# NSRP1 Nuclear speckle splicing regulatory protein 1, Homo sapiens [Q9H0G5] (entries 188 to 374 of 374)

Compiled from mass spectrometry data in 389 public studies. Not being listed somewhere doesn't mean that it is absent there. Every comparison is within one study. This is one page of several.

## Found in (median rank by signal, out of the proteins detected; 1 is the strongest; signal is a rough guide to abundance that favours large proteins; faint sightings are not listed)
MCF7 cells	rank 4300 of 7900 (6 studies, 2600 to 5300)
OCI-AML5 cells	rank 3800 of 5900 (1 study)
Ewing sarcoma cells	rank 4200 of 7300 (1 study)
HEK293T cells	rank 3800 of 5800 (17 studies, middle half 1700 to 4300)
OCI-AML2 cells	rank 3900 of 6100 (1 study)
RPMI-8226 cells	rank 3900 of 6200 (2 studies, 3000 to 4800)
OVCAR-3 cells	rank 4600 of 8700 (2 studies, 3200 to 6000)
HCCLM3 cells	rank 3800 of 5800 (1 study)
peripheral blood mononuclear cells	rank 3800 of 5900 (1 study)
UM-UC-3 cells	rank 3600 of 5200 (1 study)
SKM-1 cells	rank 3900 of 6000 (1 study)
SK-N-BE(2) cells	rank 3700 of 5600 (1 study)
MOLM-13 cells	rank 3800 of 5800 (1 study)
MM6 cells	rank 3900 of 5900 (1 study)
colon cancer cells	rank 3900 of 6100 (1 study)
luminal progenitor cells	rank 3900 of 5800 (1 study)
OE33 cells	rank 3700 of 5500 (1 study)
OV81.2 cells	rank 4300 of 7200 (1 study)
U-87 MG cells	rank 4400 of 7400 (1 study)
BT-20 cells	rank 4600 of 8100 (1 study)
stem cell-derived cerebral organoids	rank 3800 of 5600 (1 study)
PLB-985 cells	rank 3900 of 5900 (1 study)
DKFZ-BT66 cells	rank 3800 of 5700 (1 study)
KM12SM cells	rank 4200 of 6700 (1 study)
MCF10A cells	rank 4300 of 7200 (3 studies, 3700 to 5600)
metastatic pancreatic ductal adenocarcinoma tumor	rank 4300 of 7000 (1 study)
pleura	rank 3800 of 5500 (1 study)
induced pluripotent stem cells	rank 4500 of 7700 (7 studies, 1900 to 5500)
HEL92.1.7 cells	rank 3900 of 5800 (1 study)
cancer-associated fibroblasts	rank 4100 of 6400 (1 study)
KG-1a cells	rank 4000 of 6000 (1 study)
Calu-3 cells (Homo sapiens with Severe acute respiratory syndrome coronavirus 2)	rank 4500 of 7400 (2 studies, 4200 to 4800)
LX-2 cells	rank 4500 of 7300 (2 studies, 4300 to 4600)
cerebral organoids	rank 4400 of 6900 (2 studies, 3500 to 5300)
choroid plexus organoids	rank 4200 of 6300 (1 study)
WM239A cells	rank 4500 of 7200 (1 study)
pancreatic neuroendocrine neoplasm	rank 4400 of 7000 (1 study)
UT-7 cells	rank 4100 of 5900 (1 study)
umbilical vein endothelial cells	rank 4300 of 6500 (1 study)
telencephalic organoids	rank 4100 of 5900 (1 study)
1321N1 cells	rank 5600 of 11000 (1 study)
PEO1 cells	rank 4300 of 6300 (1 study)
retinal pigment epithelium	rank 4600 of 7100 (1 study)
osteoblasts	rank 4600 of 7100 (1 study)
hTERT RPE-1 cells	rank 4800 of 7800 (2 studies, 3700 to 5900)
breast tumor	rank 4500 of 6700 (1 study)
Hep3B2.1-7 cells	rank 4400 of 6600 (1 study)
lung	rank 5400 of 9800 (2 studies, 5200 to 5700)
liver metastasis	rank 4600 of 7000 (1 study)
melanoma cells	rank 4800 of 7400 (1 study)
transplanted colon organoids	rank 4600 of 6700 (1 study)
iPSC-derived microglia	rank 4500 of 6500 (1 study)
HT-29 cells	rank 5100 of 8300 (4 studies, 1600 to 5700)
iPSC-derived cardiomyocytes	rank 5200 of 8600 (2 studies, 4300 to 6000)
LS1034 cells	rank 5000 of 7900 (1 study)
SU.86.86 cells	rank 5000 of 7900 (1 study)
hESC-derived organoids	rank 4800 of 7200 (1 study)
iPSC-derived retinal pigment epithelium	rank 5200 of 7600 (1 study)
colon organoids	rank 5200 of 7500 (1 study)
head and neck squamous cell carcinoma tumor	rank 5900 of 9200 (1 study)
endothelial colony forming cells	rank 5600 of 8300 (1 study)
PC-3 cells	rank 6300 of 9000 (1 study)

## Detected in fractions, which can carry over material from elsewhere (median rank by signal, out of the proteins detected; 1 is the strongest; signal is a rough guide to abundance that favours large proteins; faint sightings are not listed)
Huh7 cells, cytoplasm	rank 760 of 5700 (1 study)
Huh7 cells, nucleus	rank 990 of 4200 (1 study)
fibroblasts, nucleus	rank 1800 of 6600 (1 study)
fibroblasts, nucleus (Homo sapiens with Murine respirovirus)	rank 1800 of 6600 (1 study)

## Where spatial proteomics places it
nucleus	U2OS cells, NCI-H1568 cells, NCI-H1975 cells, NCI-H2009 cells, NCI-H727 cells, HEK293 cells, SGBS preadipocytes, CFBE41o- cells
nucleosol	HCC827 cells, MCF7 cells, NCI-H322 cells

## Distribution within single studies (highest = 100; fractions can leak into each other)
prostate cancer cell lines 100, esophagus cancer cell lines 80, haematopoietic and lymphoid cancer cell lines 72, large intestine cancer cell lines 65, down to thyroid cancer cells 35
SK-BR-3 cells 100, HCC1937 cells 47, HCC1954 cells 47, BT-549 cells 42, down to MCF7 cells 28
T47D cells 100, CAL-51 cells 83, HCC38 cells 80, MDA-MB-157 cells 72, down to MCF7 cells 48
KYSE-270 cells 100, SU.86.86 cells 58, COR-L24 cells 36, TT cells 35
NCI-H1975 cells 100, K562 cells 94, BLM cells 78, LPS141 cells 68, down to MCF7 cells 25
SW1990 cells 100, HPAC cells 12, AsPC-1 cells 11, MIA PaCa-2 cells 10, down to PANC-1 cells 7
fractions of HEK293T cells: microsomes 100, whole 81, SEC61b-positive ER membrane vesicles 37

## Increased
SARS-CoV-2 infection vs mock, in primary human brain astrocytes cultured from healthy cortical tissue: 1.3× (n=3)
EBV infection (2 days) vs uninfected, in primary B cells isolated from human peripheral blood and cultured: 1.6× (n=3)
EBV infection (4 days) vs uninfected, in primary B cells isolated from human peripheral blood and cultured: 1.4× (n=3)
HCMV infection (72 h) vs mock, in wild-type cells, in human HFF-1 foreskin fibroblasts: 1.5× (n=4)
LYN knockout vs wild type, in secreted proteins in serum-free conditioned medium of human HS-5 bone marrow stromal cells: quantified only in LYN KO (n=3)
day 4 vs day 0 of neuronal differentiation, in H9 human embryonic stem cells differentiating into induced neurons by NGN2 induction: 1.3× (n=2)
day 6 vs day 0 of neuronal differentiation, in H9 human embryonic stem cells differentiating into induced neurons by NGN2 induction: 1.5× (n=2)
day 4 of differentiation vs day 0 iPSCs, in human Ff-I01 iPSCs differentiated into hepatocyte-like cells in 2D culture: 1.9× (n=2)
FGF2 (24 h) vs control, in human MCF-7 breast cancer cells: quantified only in FGF2 24 h (n=3)
12 h after enzymatic dissociation vs undissociated monolayer, in human induced pluripotent stem cell-derived retinal pigment epithelium monolayers: 1.4× (n=3)
48 h after enzymatic dissociation vs undissociated monolayer, in human induced pluripotent stem cell-derived retinal pigment epithelium monolayers: 1.5× (n=3)
Semliki Forest virus infection vs mock, in human THP-1 cells: 1.7× (n=4)
DYRK1A knockdown (doxycycline 72 h) vs same cells without doxycycline, in human U251 glioblastoma cells carrying doxycycline-inducible shRNA: 1.7× (n=3)

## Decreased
22Rv1 prostate cancer cells vs benign RWPE-1 cells, both in MEM, in human 22Rv1 prostate cancer cells vs human RWPE-1 benign prostate epithelial cells: 2× (n=3)
bleomycin (60 ug/mL, 72 h) vs DMSO control, in human A549 lung adenocarcinoma cells: 1.6× (n=5)
STBD1 siRNA knockdown vs control siRNA, in human clear cell renal cell carcinoma (ccRCC) cell line cells: 3.2× (n=3)
cortical organoids (IDMA medium) vs undifferentiated iPSCs, in 10-week cortical organoids differentiated from human induced pluripotent stem cells vs human induced pluripotent stem cells (UCLiOO017-A-1 line): quantified only in iPSC (n=3)
YRDC knockdown vs control knockdown, both in high threonine medium, in human GSC456 glioblastoma stem cells: 1.3× (n=4)
FOXRED1 knockout vs wild type, in human HEK293T cells: 2.4× (n=3)
MARCHF6 knockout vs non-targeting control, in human HEK293T cells: 1.4× (n=3)
14 days on 3D PDMS scaffolds vs day 0, in CD34-positive hematopoietic stem cells from mobilized peripheral blood of healthy donors, expanded in vitro: 2× (n=4)
Torin2 (24 h) vs DMSO, in human HMC3 microglial cells: 1.6× (n=3)
CD44 siRNA knockdown vs control, in human Hs578T breast cancer cells: 1.4× (n=3)
induced hepatocytes vs iPSCs, both control, in induced hepatocytes differentiated from human iPSCs in culture vs human induced pluripotent stem cells: 2.1× (n=5)
Ngn2-induced neurons (18 days) vs hiPSCs, in human hiPSC-derived Ngn2-induced neurons vs human hiPSCs: 2.6× (n=2)
day 8 vs day 0 of neuronal differentiation, in H9 human embryonic stem cells differentiating into induced neurons by NGN2 induction: 1.4× (n=2)
day 7 of neuronal induction vs undifferentiated iPSCs, in human iPSC-derived cells carrying doxycycline-inducible NGN2, cultured feeder-free: 2.6× (n=3)
day 14 of neuronal induction vs undifferentiated iPSCs, in human iPSC-derived cells carrying doxycycline-inducible NGN2, cultured feeder-free: 2.7× (n=3)
day 60 vs day 5 of maturation, cTnC D65A mutant, in human iPSC-derived cardiomyocytes: 4.7× (n=3)
day 17 of differentiation vs day 0, in human induced pluripotent stem cells differentiated into keratinocytes in culture: 2× (n=5)
day 7 of neuronal differentiation vs undifferentiated iPSCs, in human KOLF2.1J iPSCs differentiated into neurons in culture: 9× (n=5)
day 5 vs day 0 of doxycycline-induced NGN3 differentiation, in human NGN3-inducible iPSC-derived neurons (NGN3m line) differentiated in culture: quantified only in Day 0 (n=3)
day 5 vs day 3 of doxycycline-induced NGN3 differentiation, in human NGN3-inducible iPSC-derived neurons (NGN3m line) differentiated in culture: quantified only in Day 3 (n=3)
day 17 of differentiation vs day 0 iPSCs, in human Ff-I01 iPSCs differentiated into hepatocyte-like cells in 2D culture: 2× (n=2)
day 21 of differentiation vs day 0 iPSCs, in human Ff-I01 iPSCs differentiated into hepatocyte-like cells in 2D culture: 1.9× (n=3)
ATP6V1E1 knockdown vs non-targeting control, in lysosomes isolated by Lyso-IP from human K562 CRISPRi cells (total lysosomal extract): 2.1× (n=3)
imatinib-resistant ImR vs parental K562, both drug-free, in human K562 chronic myeloid leukemia cells and their imatinib-resistant derivative ImR: 1.4× (n=4)
10 nM R1881 vs ethanol vehicle, in human LNCaP cells grown in charcoal-stripped serum medium: 1.7× (n=3)
CD44 siRNA knockdown vs control, in human MDA-MB-231 breast cancer cells: 1.5× (n=3)
palbociclib (7 days) vs DMSO, in serum-containing medium, in human MDA-MB-231 breast cancer cells: 1.9× (n=2)
palbociclib (7 days) vs DMSO, serum-free medium for the last 24 h, in human MDA-MB-231 breast cancer cells: 1.7× (n=3)
CD44 siRNA knockdown vs control, in human MDA-MB-468 breast cancer cells: 1.4× (n=3)
wheldone (1 µM, 24 h) vs DMSO, in human OVCAR3 ovarian cancer cells: 1.5× (n=3)
5 uM brequinar (24 h) vs DMSO, in human PaTu-8988T pancreatic cancer cells: 1.5× (n=3)
day 3 vs day 0 of neuronal induction, 2D culture, in human ReNcell neural stem cells differentiated into neurons: 2.1× (n=2)
day 8 vs day 0 of neuronal induction, 2D culture, in human ReNcell neural stem cells differentiated into neurons: 2.5× (n=2)
day 18 vs day 0 of neuronal induction, 2D culture, in human ReNcell neural stem cells differentiated into neurons: 2.8× (n=2)
day 3 vs day 0 of neuronal induction, 3D culture, in human ReNcell neural stem cells differentiated into neurons: 2× (n=2); this study has 2 more such comparisons
differentiated vs undifferentiated, wild type, in human SH-SY5Y neuroblastoma cells: 1.7× (n=3)
FT671 vs DMSO, undifferentiated, in human SH-SY5Y neuroblastoma cells: 2.6× (n=3)
differentiation for 10 days vs undifferentiated, wild type, in human SH-SY5Y neuroblastoma cells: 1.5× (n=3)
PMA-differentiated M0 macrophages vs undifferentiated THP-1 monocytes, in PMA-differentiated human THP-1 macrophages vs human THP-1 cells: 1.9× (n=3)
H2O2 (60 min) vs untreated, in chromatin fraction of human U2OS cells: 1.6× (n=4)
aging vs control, in human WI-38 fibroblast cells: 2.4×

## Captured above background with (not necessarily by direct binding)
HA-SARS-CoV ORF9b pull-down vs control pull-down, in anti-HA pull-downs from human A549 cells expressing HA-tagged viral proteins: 2.5× (n=4)
BRD9-TurboID vs mCherry-TurboID control, in streptavidin pull-downs of biotinylated proteins from human A549 cells expressing BRD9-TurboID vs streptavidin pull-downs of biotinylated proteins from human A549 cells expressing mCherry-TurboID: 2.7× (n=3)
BirA*-TLK2 pull-down vs BirA* alone, in streptavidin pull-downs of biotinylated proteins from human AD-293 cells transiently expressing BirA* fusions, grown with biotin: 2.6× (n=9)
TCL1A antibody pull-down vs IgG isotype control, in immunoprecipitates from human chronic lymphocytic leukemia cells vs immunoprecipitates from human B-cell lysates: quantified only in CLL TCL1A IP (n=3)
XIST RNA FISH+ labeling vs control, in streptavidin pull-downs of biotinylated proteins from fixed human cultured cells: quantified only in XIST FISH+ (n=3)
BirA-ADAR1 p110 vs BirA-GFP, both poly(I:C) treated, in BioID proximity-labeling pull-downs from human Flp-In T-REx 293 cells: quantified only in p110 poly(I:C) (n=3)
TurboID-UPF3B wild type vs TurboID control, in proximity-labelled proteins in human Flp-In T-REx 293 UPF3B knockout cells: quantified only in UPF3B wild type (n=3)
full-length RNPS1-TurboID vs NLS-TurboID control, in streptavidin pull-downs of biotinylated proteins from human HEK293 Flp-In T-REx cells expressing FLAG-TurboID constructs: 7.3× (n=4)
RNPS1 C-terminal deletion-TurboID vs NLS-TurboID control, in streptavidin pull-downs of biotinylated proteins from human HEK293 Flp-In T-REx cells expressing FLAG-TurboID constructs: 2.7× (n=4)
RNPS1 RRM-TurboID vs NLS-TurboID control, in streptavidin pull-downs of biotinylated proteins from human HEK293 Flp-In T-REx cells expressing FLAG-TurboID constructs: 2× (n=4)
full-length RNPS1-UltraID vs NLS-UltraID control, in streptavidin pull-downs of biotinylated proteins from human HEK293 Flp-In T-REx cells expressing Myc-UltraID constructs: 25× (n=4)
EHMT2-BirA*Flag pull-down vs BirA*Flag alone, in streptavidin pull-downs from human HEK293 cells: 10× (n=3)
BirA-RAD18 vs BirA control, both UV-exposed with biotin, in streptavidin pull-downs from human HEK-293 cells expressing AP-ubiquitin and BirA constructs: 2.1× (n=3)
anti-CCT3 IP vs mock IgG IP, cytoplasmic fraction, in pull-downs from the cytoplasmic fraction of DSP-crosslinked human HEK293-F cells: quantified only in cytoplasm CCT3 (n=4)
anti-CCT3 IP vs mock IgG IP, nuclear fraction, in pull-downs from the nuclear fraction of DSP-crosslinked human HEK293-F cells: quantified only in nucleus CCT3 (n=4)
TTP zinc-finger mutant-APEX2 pull-down vs GFP-APEX2 control, in streptavidin pull-downs of APEX2-labelled proteins from doxycycline-induced human HEK293T cells expressing APEX2 fusion constructs: 3.2× (n=3)
EV RNA-tagged pull-down vs control, 3 h co-incubation, in RNA-binding protein pull-downs from human Jurkat T cells co-incubated with EVs from RBE cells: quantified only in EV RNA 3 h (n=3)
EV RNA-tagged pull-down vs control, 5 h co-incubation, in RNA-binding protein pull-downs from human Jurkat T cells co-incubated with EVs from RBE cells: quantified only in EV RNA 5 h (n=3)
IRF9-TurboID vs TurboID-GFP, both with IFN-α2 for 20 min, in streptavidin pull-downs of biotinylated proteins from human MRC-5/hTERT lung fibroblasts expressing TurboID fusions: 4.6× (n=3)
IRF9-TurboID vs TurboID-GFP, both with IFN-α2 for 120 min, in streptavidin pull-downs of biotinylated proteins from human MRC-5/hTERT lung fibroblasts expressing TurboID fusions: 9.4× (n=3)
poly(I:C) vs poly(C), in nucleic acid affinity pull-downs from lysates of human THP-1 cells: quantified only in poly(I:C) (n=4)
TurboID-Δ133p53α pull-down vs TurboID alone, in streptavidin pull-downs from human U2OS Flp-In T-REx cells expressing TurboID fusions, induced with tetracycline for 24 h: 2.3× (n=3)

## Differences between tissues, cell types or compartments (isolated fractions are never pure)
nucleus vs cytosol, resting cells, in Homo sapiens CD4+ T cells: 2.6× higher (n=3)
membrane/organelle fraction vs cytosol, resting cells, in Homo sapiens CD4+ T cells: 2.6× higher (n=3)
immortalized HCMEC/D3 cells vs primary HBMVEC, in Homo sapiens: 1.7× higher (n=3)
hiPS cells vs HEK293 cells, both carrying inducible KRAB-dCas9, in Homo sapiens: 4× lower (n=3)
hSYN1::dTomato+ neurons vs SOX2::EGFP+ progenitors at day 40, in Homo sapiens: 1.4× lower (n=3)
RKO cells vs iPSCs, in Homo sapiens: 1.4× higher (n=3)

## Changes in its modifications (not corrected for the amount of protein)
K407 acetylation (Q9H0G5): MS-275 (3 µM, 24 h) vs untreated, in human HAP1 cells: 1.4× lower (n=3)
K465 acetylation (Q9H0G5): KANSL2 knockout vs wild type, in human JJN3 multiple myeloma cells: 1.4× higher (n=4)
K522 acetylation (Q9H0G5): MS-275 (3 µM, 24 h) vs untreated, in human HAP1 cells: 1.6× higher (n=3)
S248 phosphorylation (Q9H0G5): cisplatin for 24 h vs untreated, V5-CT45 cells, in human OVCAR5 ovarian cancer cells: 1.5× lower (n=4)
S248 phosphorylation (Q9H0G5): vvDD-IL2 vaccinia virus infection vs mock, in human PANC-1 pancreatic carcinoma cells: 1.6× lower (n=4)
S289 phosphorylation (Q9H0G5): HBSS starvation (1 h) vs fed DMEM, in human A549 cells: 2× higher (n=6)
S289 phosphorylation (Q9H0G5): 8 days vs 0 min of differentiation, in human pluripotent stem cells differentiating into cerebral organoids: 1.7× lower (n=4)
S291 phosphorylation (Q9H0G5): 4 days vs 0 min of differentiation, in human pluripotent stem cells differentiating into cerebral organoids: 1.4× lower (n=4)
S291 phosphorylation (Q9H0G5): 8 days vs 0 min of differentiation, in human pluripotent stem cells differentiating into cerebral organoids: 2× lower (n=4)
S291 phosphorylation (Q9H0G5): LB-100 (4 µM, 12 h) vs untreated, in human SW-480 colorectal adenocarcinoma cells: 2.8× lower (n=4)
S293 phosphorylation (Q9H0G5): LB-100 (4 µM, 12 h) vs untreated, in human SW-480 colorectal adenocarcinoma cells: 1.8× lower (n=4)
S33 phosphorylation (Q9H0G5): okadaic acid vs untreated, in human retinal pigment epithelial cells: 1.5× lower (n=3)
S33 phosphorylation (Q9H0G5): differentiated adipocytes (solvent) vs preadipocytes, in differentiated human SGBS adipocytes at day 12 vs human SGBS preadipocytes: 1.7× lower (n=4)
S457 phosphorylation (Q9H0G5): okadaic acid vs untreated, in human retinal pigment epithelial cells: 1.5× lower (n=3)
T275 phosphorylation (Q9H0G5): hypoxia and glucose deprivation vs normoxia and glucose-replete, in human 5637 bladder cancer cells: 2.3× lower (n=3)
T275 phosphorylation (Q9H0G5): SARS-CoV-2 infection (24 h) vs mock, in human A549-ACE2 cells: 1.6× lower (n=3)
T275 phosphorylation (Q9H0G5): 30 min anti-IgM stimulation vs unstimulated, both with DMSO solvent, in human BL-2 Burkitt lymphoma cells: 1.4× lower (n=2)
T275 phosphorylation (Q9H0G5): MRTX1257 (24 h) vs DMSO, in human NCI-H358 lung cancer cells: 1.4× lower (n=4)
T275 phosphorylation (Q9H0G5): Salmonella infection (30 min) vs uninfected, in human HCT116 cells: 1.6× lower (n=3)
T275 phosphorylation (Q9H0G5): vvDD-IL2 vaccinia virus infection vs mock, in human PANC-1 pancreatic carcinoma cells: 1.6× lower (n=4)
T275 phosphorylation (Q9H0G5): copanlisib plus subasumstat (24 h) vs vehicle control (24 h), in human pancreatic ductal adenocarcinoma cells: 2× lower (n=3)
T275 phosphorylation (Q9H0G5): USP7 inhibitor (2 h) vs untreated, in human retinal pigment epithelial cells: 1.4× lower (n=3)
T275 phosphorylation (Q9H0G5): USP7 inhibitor (4 h) vs untreated, in human retinal pigment epithelial cells: 1.5× lower (n=2)
T275 phosphorylation (Q9H0G5): DYRK1B-SFB overexpression (doxycycline, 36 h) vs DYRK1B control line, in human RPE1 epithelial cells: 1.4× lower (n=2)
T275 phosphorylation (Q9H0G5): DYRK1A(WT)-SFB overexpression vs parental, in human RPE-1 retinal pigment epithelial cells: 2× lower (n=4)
T275 phosphorylation (Q9H0G5): kinase-dead DYRK1A(K188R)-SFB vs wild-type DYRK1A-SFB overexpression, in human RPE-1 retinal pigment epithelial cells: 2.1× higher (n=4)
T275 phosphorylation (Q9H0G5): 2 µM rosiglitazone vs solvent control, in differentiated human SGBS adipocytes at day 12: quantified only in rosiglitazone (n=4)
T275 phosphorylation (Q9H0G5): differentiated adipocytes (solvent) vs preadipocytes, in differentiated human SGBS adipocytes at day 12 vs human SGBS preadipocytes: quantified only in preadipocytes (n=4)
T275 phosphorylation (Q9H0G5): 8 days vs 0 min of differentiation, in human pluripotent stem cells differentiating into cerebral organoids: 1.4× lower (n=4)
T275 phosphorylation (Q9H0G5): 10 µM ALGERNON (72 h) vs untreated, in human U251 glioblastoma cells: 1.8× higher (n=4)